Title: CTHT_0050220 – Oxidoreductase-like protein, Chaetomium thermophilum [G0SBG8]

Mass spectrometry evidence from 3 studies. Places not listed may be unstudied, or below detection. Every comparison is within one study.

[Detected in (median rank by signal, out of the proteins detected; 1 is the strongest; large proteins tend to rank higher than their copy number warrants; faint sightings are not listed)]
• mycelium | #800 of 3700 (1 study)
• cultured cells | #2200 of 5000 (1 study)

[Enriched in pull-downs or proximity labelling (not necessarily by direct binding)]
• SND3-TwinStrep/CCDC47-FLAG pull-down vs wild-type control pull-down, both in the ribosome-pellet fraction [ribosome-pellet fraction of anti-FLAG pull-downs from Chaetomium thermophilum membranes]: quantified only in SND3/CCDC47 pellet (n=4)